# TG 15:0_15:0_17:0

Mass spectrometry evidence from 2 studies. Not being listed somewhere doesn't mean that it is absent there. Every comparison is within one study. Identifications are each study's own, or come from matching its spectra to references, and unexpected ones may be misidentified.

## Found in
- blood plasma (Homo sapiens) | 1 study
- brown adipose tissue (Mus musculus) | 1 study

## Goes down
- brown adipose tissue of 8-10 week old male C57BL/6J mice; Fads2 knockout vs wild type: 3.9-fold (n=3)